## Macaca fascicularis C2CD2L, C2CD2 like [A0A7N9D0Z9]

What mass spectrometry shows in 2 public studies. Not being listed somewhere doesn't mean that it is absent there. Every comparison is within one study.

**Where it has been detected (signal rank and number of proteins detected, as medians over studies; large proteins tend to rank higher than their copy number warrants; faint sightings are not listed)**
  cerebral cortex | no. 1200 of 5300 (1 study)
  spinal cord | no. 2000 of 5200 (1 study)

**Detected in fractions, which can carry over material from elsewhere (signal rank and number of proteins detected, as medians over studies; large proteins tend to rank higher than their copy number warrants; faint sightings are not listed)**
  cerebral cortex, synaptosomes | no. 1700 of 7900 (1 study)